**ZMO1520 (DUF2093 domain-containing protein), Zymomonas mobilis**

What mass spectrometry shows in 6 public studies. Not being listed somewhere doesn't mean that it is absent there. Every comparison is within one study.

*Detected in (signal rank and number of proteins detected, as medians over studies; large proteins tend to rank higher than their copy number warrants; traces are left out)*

• cultured cells: rank 720 of 1500 (6 studies, 550 to 900)

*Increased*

• Zymomonas mobilis ZM4 cultures grown anaerobically; 25% hydrolysate vs minimal medium: 1.7x (n=3)
• Zymomonas mobilis ZM4 cultures grown anaerobically; 50% hydrolysate vs minimal medium: 2x (n=3)
• Zymomonas mobilis ZM4 cultures grown anaerobically; 100% hydrolysate vs minimal medium: 2.4x (n=3)

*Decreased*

• cell pellets of Zymomonas mobilis ZM4 expressing Caulobacter crescentus glycosyl hydrolase GH3; cellobiose-adapted growth vs glucose growth: 2.2x (n=3)
• Zymomonas mobilis ZM4 cells grown in minimal medium with glucose vs Zymomonas mobilis ZM4 cells grown in rich medium with glucose; minimal vs rich medium, anaerobic, stationary phase: 1.8x (n=3)